== IWS1, Interacts with SUPT6H, CTD assembly factor 1 in Chlorocebus sabaeus [A0A0D9RWA5] ==

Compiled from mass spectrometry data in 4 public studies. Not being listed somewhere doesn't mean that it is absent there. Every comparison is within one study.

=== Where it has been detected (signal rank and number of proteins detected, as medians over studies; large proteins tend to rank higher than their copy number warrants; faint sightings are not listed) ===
COS-7 cells	no. 1600 of 7900 (1 study)
Vero E6 cells	no. 1900 of 5100 (2 studies, 1300 to 2600)
Vero E6 cells (Chlorocebus sabaeus with Severe acute respiratory syndrome coronavirus 2)	no. 2100 of 4400 (3 studies, 1300 to 2600)